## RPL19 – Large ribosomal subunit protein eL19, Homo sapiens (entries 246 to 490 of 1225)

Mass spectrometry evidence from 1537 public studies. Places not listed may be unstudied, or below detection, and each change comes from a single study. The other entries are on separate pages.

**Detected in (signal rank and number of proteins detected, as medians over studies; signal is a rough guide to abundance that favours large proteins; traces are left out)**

* HCC1937 cells  #300 of 4100 (1 study)
* SNU-387 cells  #380 of 6300 (2 studies, 330 to 430)
* HEK293T cells  #340 of 5100 (48 studies, middle half 220 to 460)
* LS174T cells  #330 of 4700 (2 studies, 170 to 490)
* iPSC-derived astrocytes  #400 of 6800 (4 studies, 95 to 1200)
* HFF-1 cells  #330 of 4700 (4 studies, 230 to 440)
* T cells  #300 of 4000 (7 studies, 67 to 830)
* pelvis  #360 of 5400 (1 study)
* cytotrophoblast progenitor cells  #260 of 2900 (1 study)
* LNCaP cells  #340 of 5000 (8 studies, middle half 250 to 450)
* HMC3 cells  #440 of 8100 (2 studies, 140 to 730)
* SW480 cells  #390 of 6500 (9 studies, middle half 300 to 450)
* amnion  #220 of 2100 (1 study)
* MDA-MB-415 cells  #310 of 4000 (1 study)
* KG-1a cells  #380 of 6000 (1 study)
* diffuse intrinsic pontine glioma cells  #250 of 2600 (1 study)
* HCC827 cells  #330 of 4500 (2 studies, 160 to 500)
* OECM-1 cells  #400 of 6700 (1 study)
* adipose-derived stem cells  #280 of 3100 (1 study)
* dermal fibroblasts  #360 of 5300 (10 studies, middle half 240 to 520)
* SW480 and SW620 cells  #300 of 3700 (1 study)
* U251 cells  #370 of 5400 (3 studies, 220 to 380)
* hTERT RPE-1 cells  #420 of 7100 (3 studies, 140 to 890)
* iPSC-derived myoblasts  #380 of 5700 (1 study)
* SK-N-SH cells (Homo sapiens with Japanese encephalitis virus)  #280 of 3200 (1 study)
* patient-derived tumoroids  #410 of 6600 (1 study)
* H1299 cells  #430 of 7300 (3 studies, 55 to 640)
* HFF-1 cells (Homo sapiens with Human betaherpesvirus 5)  #360 of 5100 (1 study)
* UM-UC-3 cells  #370 of 5200 (1 study)
* epidermis  #220 of 1900 (3 studies, 180 to 380)
* PEO1 cells  #400 of 6300 (1 study)
* skin fibroblasts  #320 of 3900 (10 studies, middle half 230 to 550)
* MCF10A cells  #300 of 3400 (11 studies, middle half 190 to 420)
* skin tumor  #420 of 6500 (1 study)
* KM12L4a cells  #390 of 5600 (1 study)
* intervertebral disc (Homo sapiens with Mycobacterium tuberculosis)  #190 of 1400 (1 study)
* neural progenitor cells  #360 of 4700 (4 studies, 84 to 860)
* Caco-2 cells  #350 of 4500 (7 studies, 190 to 1600)
* A1847 cells  #350 of 4400 (1 study)
* bronchial epithelial cells (Homo sapiens with Severe acute respiratory syndrome coronavirus 2)  #390 of 5400 (1 study)
* H4 neuroglioma cells  #310 of 3500 (1 study)
* podocytes  #280 of 2700 (2 studies, 250 to 300)
* RCC4 cells  #430 of 6300 (1 study)
* neural stem cells  #490 of 8400 (2 studies, 450 to 530)
* bone marrow mesenchymal stem cells  #340 of 4000 (3 studies, 110 to 700)
* CD4+ T cells  #390 of 5200 (4 studies, 220 to 670)
* ovarian tumor  #460 of 7300 (3 studies, 380 to 660)
* PC-3 cells  #410 of 5800 (10 studies, middle half 280 to 1100)
* enteroids  #430 of 6300 (1 study)
* LGG275 astrocytoma cells  #400 of 5300 (1 study)
* differentiated neurons  #310 of 3200 (1 study)
* Huh7 cells (Homo sapiens with Severe acute respiratory syndrome coronavirus 2)  #420 of 5900 (2 studies, 220 to 620)
* RH36 cells  #360 of 4300 (1 study)
* Kasumi-1 cells  #370 of 4500 (3 studies, 210 to 1200)
* 22Rv1 cells  #390 of 5100 (9 studies, middle half 240 to 610)
* ovarian clear cell carcinoma cells  #430 of 6100 (1 study)
* SW620 cells  #390 of 5000 (6 studies, 210 to 990)
* colon organoids  #400 of 5400 (2 studies, 140 to 670)
* bone marrow  #340 of 3800 (2 studies, 190 to 490)
* anterior lens capsule  #410 of 5500 (1 study)
* oral squamous cell carcinoma  #370 of 4600 (1 study)
* embryonic stem cells  #460 of 7100 (6 studies, 120 to 930)
* tonsil  #330 of 3600 (2 studies, 240 to 430)
* Ishikawa cells  #410 of 5400 (2 studies, 260 to 550)
* OMM2.3 cells  #320 of 3300 (1 study)
* iPSC-derived neurons  #460 of 6800 (6 studies, 160 to 850)
* germinal vesicle oocytes  #430 of 6000 (1 study)
* keratinocytes  #360 of 4100 (6 studies, 150 to 900)
* U2OS cells  #390 of 4800 (20 studies, middle half 260 to 880)
* MEG-01 cells  #480 of 7300 (2 studies, 70 to 900)
* liver metastasis  #480 of 7000 (1 study)
* stratum corneum  #340 of 3500 (1 study)
* SK-OV-3 cells  #330 of 3400 (6 studies, 160 to 1200)
* NCI-H660 cells  #560 of 9500 (1 study)
* intracellular in epithelial cells (Pseudomonas aeruginosa with Homo sapiens)  #370 of 4200 (1 study)
* MDA-MB-231 cells  #370 of 4200 (39 studies, middle half 190 to 580)
* HSMM-C3 cells  #370 of 4100 (1 study)
* blastocyst  #440 of 5800 (1 study)
* BT40 cells  #400 of 4600 (1 study)
* MCF7 cells  #380 of 4200 (37 studies, middle half 260 to 710)
* Huh-7 Lunet cells  #310 of 2700 (1 study)
* stem cell-derived islets  #400 of 4700 (1 study)
* myoblasts (Homo sapiens with Zika virus)  #340 of 3300 (1 study)
* LS180 cells  #620 of 11000 (1 study)
* RMG-1 cells  #300 of 2500 (1 study)
* bone marrow stromal cells  #320 of 2800 (2 studies, 310 to 330)
* SK-MEL-28 cells  #500 of 7000 (2 studies, 150 to 850)
* HCT116 cells  #430 of 5100 (34 studies, middle half 240 to 720)
* HaCaT cells  #300 of 2500 (9 studies, middle half 270 to 460)
* OVCAR-3 cells  #520 of 7300 (3 studies, 450 to 710)
* CD3+ T cells  #340 of 3100 (1 study)
* A549 cells (Homo sapiens with Human adenovirus C serotype 5)  #460 of 5600 (1 study)
* MRC-5 cells  #360 of 3500 (3 studies, 200 to 970)
* glioblastoma stem cells  #330 of 2900 (2 studies, 220 to 440)
* 2102Ep cells  #350 of 3200 (1 study)
* A549 cells (Homo sapiens with Influenza B virus)  #450 of 5300 (1 study)
* U-937 cells  #430 of 4900 (7 studies, 200 to 570)
* perirhinal cortex  #440 of 4900 (1 study)
* ascending colon  #300 of 2300 (1 study)
* RPE1 cells  #340 of 3000 (5 studies, 130 to 990)
* THP-1 cells  #430 of 4600 (18 studies, middle half 230 to 540)
* brainstem organoids  #340 of 3000 (1 study)
* myoblasts  #320 of 2700 (2 studies, 320 to 330)
* T47D cells  #410 of 4300 (8 studies, middle half 190 to 850)
* MOLT-16 cells  #370 of 3400 (1 study)
* SCC13 cells  #420 of 4400 (1 study)
* U1 cells (Homo sapiens with Human immunodeficiency virus 1)  #510 of 6400 (1 study)
* SUM159PT cells  #470 of 5600 (6 studies, 100 to 2400)
* H226 cells  #360 of 3100 (1 study)
* granulosa cells  #400 of 4000 (4 studies, 290 to 630)
* 786-O cells  #300 of 2200 (1 study)
* K562 cells  #500 of 6000 (22 studies, middle half 180 to 820)
* PL-21 cells  #490 of 5700 (1 study)
* umbilical vein endothelial cells  #410 of 4100 (6 studies, 170 to 1000)
* bronchial epithelial cells (Homo sapiens with Severe acute respiratory syndrome-related coronavirus)  #480 of 5400 (1 study)
* HepAD38 cells  #430 of 4400 (1 study)
* MM6 cells  #500 of 5900 (1 study)
* iPSC-derived cardiomyocytes  #440 of 4600 (6 studies, 290 to 890)
* aortic smooth muscle cells  #470 of 5300 (1 study)
* U-87 MG cells  #470 of 5200 (4 studies, 48 to 1300)
* conventional CD4+ T cells  #360 of 3000 (1 study)
* differentiated SH-SY5Y cells  #240 of 1300 (1 study)
* EA.hy926 cells  #590 of 7900 (2 studies, 380 to 790)
* trophectoderm stem cells  #360 of 3000 (1 study)
* KBM-7 cells  #580 of 7500 (1 study)
* NT2 cells  #520 of 6100 (2 studies, 200 to 840)
* OE19 cells  #380 of 3200 (1 study)
* A431 cells  #520 of 6200 (4 studies, 63 to 2300)
* Purkinje cells  #390 of 3400 (1 study)
* BT-20 cells  #520 of 6000 (2 studies, 250 to 780)
* placental villi  #380 of 3200 (1 study)
* triple-negative breast cancer cells  #320 of 2300 (1 study)
* MO3.13 cells  #260 of 1400 (2 studies, 200 to 320)
* OV231 cells  #580 of 7200 (1 study)
* Mono-Mac-6 cells  #530 of 6000 (1 study)
* esophagus  #400 of 3400 (5 studies, 160 to 860)
* pancreatic stellate cells  #350 of 2600 (2 studies, 130 to 580)
* MDA-MB-468 cells  #520 of 5600 (5 studies, 350 to 1300)
* ovarian carcinoma  #460 of 4400 (1 study)
* HD-MB03 cells  #460 of 4300 (2 studies, 280 to 640)
* exocrine pancreas parenchyma  #350 of 2500 (1 study)
* iPSC-derived cardioids  #470 of 4600 (1 study)
* OE33 cells  #470 of 4600 (2 studies, 180 to 760)
* BxPC-3 cells  #410 of 3300 (3 studies, 410 to 790)
* HCCLM3 cells  #540 of 5800 (1 study)
* prostate  #480 of 4700 (2 studies, 380 to 590)
* cardiac organoids  #520 of 5200 (2 studies, 490 to 540)
* CD8+ T cell clones  #380 of 2800 (1 study)
* iPSC-derived dopaminergic neurons  #670 of 8800 (1 study)
* intestinal organoid monolayers (Homo sapiens with microbial community)  #570 of 6300 (1 study)
* THP-1 macrophages  #410 of 3200 (11 studies, middle half 280 to 570)
* LM2 cells  #620 of 7400 (1 study)
* MDA-MB-435 cells  #330 of 2000 (1 study)
* patient-derived glioblastoma cells  #470 of 4100 (1 study)
* LS1034 cells  #650 of 7900 (1 study)
* renal proximal tubular epithelial cells (Homo sapiens with BK polyomavirus)  #640 of 7500 (1 study)
* NCI-H1650 cells  #430 of 3300 (1 study)
* placenta barrier model  #620 of 7000 (1 study)
* C1R cells  #350 of 2200 (1 study)
* hCMEC/D3 cells  #550 of 5500 (2 studies, 140 to 960)
* HUVEC-CS cells  #570 of 5900 (1 study)
* valve interstitial cells  #650 of 7600 (1 study)
* HPDE cells  #380 of 2500 (1 study)
* SW1990 cells  #630 of 7000 (1 study)
* lung microvascular endothelial cells  #510 of 4600 (1 study)
* duodenum  #290 of 1500 (1 study)
* pancreatic cancer cells  #600 of 6300 (3 studies, 280 to 770)
* thyroid gland  #480 of 4000 (3 studies, 290 to 800)
* fibroblasts (Homo sapiens with human cytomegalovirus)  #620 of 6600 (1 study)
* HK-2 cells (Homo sapiens with Severe acute respiratory syndrome coronavirus 2)  #500 of 4300 (1 study)
* LM3 cells  #550 of 5300 (1 study)
* PNT1A cells  #560 of 5300 (1 study)
* renal proximal tubular epithelial cells  #660 of 7500 (1 study)
* regulatory T cells  #430 of 3100 (1 study)
* HSB-2 cells  #440 of 3300 (1 study)
* bone marrow reticulocytes  #320 of 1700 (1 study)
* 1321N1 cells  #800 of 11000 (1 study)
* infrarenal aorta  #370 of 2300 (1 study)
* SUP-T1 cells  #400 of 2700 (2 studies, 150 to 650)
* Ewing sarcoma cells  #660 of 7300 (1 study)
* SeAx cells  #460 of 3500 (1 study)
* P12-ICHIKAWA cells  #450 of 3300 (1 study)
* ACHN cells  #460 of 3400 (1 study)
* Huh7 cells (Homo sapiens with SARS coronavirus)  #630 of 6500 (1 study)
* colon  #410 of 2700 (11 studies, middle half 280 to 510)
* prostate cancer organoids  #660 of 7100 (1 study)
* luminal progenitor cells  #610 of 5800 (1 study)
* HFFF2 cells (Homo sapiens with Human betaherpesvirus 5)  #660 of 6800 (1 study)
* SUIT-2 cells  #380 of 2300 (2 studies, 310 to 450)
* bone marrow leukemic blasts  #370 of 2200 (1 study)
* Caco-2 cells (Homo sapiens with Severe acute respiratory syndrome coronavirus 2)  #570 of 5100 (4 studies, 310 to 1200)
* SCC-25 cells  #460 of 3300 (1 study)
* meibomian gland carcinoma cells  #490 of 3800 (1 study)
* NT2-D1 cells  #560 of 4800 (1 study)
* lung tumor  #550 of 4700 (5 studies, 520 to 3100)
* dermal lymphatic endothelial cells  #550 of 4600 (1 study)
* lung  #500 of 3900 (8 studies, middle half 400 to 680)
* AC16 cells (Homo sapiens with Severe acute respiratory syndrome coronavirus 2)  #530 of 4400 (1 study)
* lung adenocarcinoma cells  #600 of 5600 (3 studies, 150 to 1300)
* distal colon  #320 of 1600 (1 study)
* HBEC3-KT cells  #550 of 4600 (1 study)
* synovial fibroblasts  #520 of 4100 (2 studies, 370 to 660)
* CA1 region of hippocampus  #590 of 5300 (1 study)
* HaCaT cells (Homo sapiens with Human alphaherpesvirus 1)  #620 of 5800 (1 study)
* HL-60 cells  #600 of 5400 (5 studies, 300 to 950)
* placental villi (Homo sapiens with Zika virus)  #460 of 3200 (1 study)
* AGS cells  #590 of 5300 (3 studies, 88 to 670)
* low-grade serous ovarian cancer cells  #480 of 3400 (1 study)
* coronary artery smooth muscle cells  #490 of 3600 (2 studies)
* endometrium  #520 of 4000 (1 study)
* memory T cells  #610 of 5500 (1 study)
* HCT-15 cells  #630 of 5900 (2 studies, 71 to 1200)
* bile duct  #430 of 2800 (2 studies, 220 to 640)
* MKL-1 cells (Homo sapiens with Merkel cell polyomavirus)  #520 of 3900 (1 study)
* peripheral blood leukemia cells  #630 of 5600 (3 studies, 580 to 650)
* myocardium  #440 of 2800 (1 study)
* low-density neutrophils  #480 of 3200 (1 study)
* induced hepatocytes  #640 of 5900 (1 study)
* iPSC-derived neuronal cells  #730 of 7600 (1 study)
* urothelial cells (Homo sapiens with BK polyomavirus)  #730 of 7500 (1 study)
* vertebra  #640 of 5700 (1 study)
* ML-2 cells  #640 of 5800 (1 study)
* hepatocytes  #500 of 3500 (7 studies, 410 to 870)
* 451Lu cells  #530 of 4000 (1 study)
* urothelial cells  #740 of 7500 (1 study)
* proximal colon  #340 of 1600 (1 study)
* colorectal cancer organoids  #680 of 6200 (3 studies, 350 to 810)
* UPMD2 cells  #480 of 3200 (1 study)
* pancreatic ductal adenocarcinoma cells  #330 of 1400 (1 study)
* SW48 cells  #500 of 3400 (1 study)
* ReN-derived astrocytes  #420 of 2300 (1 study)
* mature scar  #330 of 1400 (1 study)
* MCF7 and T47D cells  #750 of 7400 (1 study)
* KM12C cells  #720 of 6800 (1 study)
* choroid plexus organoids  #700 of 6300 (1 study)
* HLE-B3 cells  #600 of 4600 (1 study)
* bone marrow mesenchymal stromal cells  #610 of 4800 (2 studies, 580 to 650)
* alveolar type 2 epithelial cells  #450 of 2600 (1 study)
* ovary  #530 of 3600 (2 studies, 380 to 680)
* ECRF24 cells  #510 of 3300 (1 study)
* kidney tubular epithelial cells  #850 of 9200 (1 study)
* N/TERT-1 keratinocytes  #740 of 6900 (1 study)
* lung alveoli  #370 of 1700 (1 study)
* fibroblasts  #690 of 5700 (6 studies, 220 to 2200)
* HFFF2 cells  #740 of 6700 (1 study)